## Ssbp1 (Single-stranded DNA-binding protein), Mesocricetus auratus [A0A1U7R4L2]

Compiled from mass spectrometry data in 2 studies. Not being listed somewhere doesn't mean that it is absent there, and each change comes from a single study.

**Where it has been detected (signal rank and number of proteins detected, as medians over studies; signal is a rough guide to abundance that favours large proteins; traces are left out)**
* BHK-21 cells: no. 1400 of 7000 (1 study)
* inferior colliculus: no. 1600 of 5000 (1 study)

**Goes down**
* hamster BHK-21 fibroblast cells; 4 °C cold exposure vs 37 °C: 1.4× (n=4)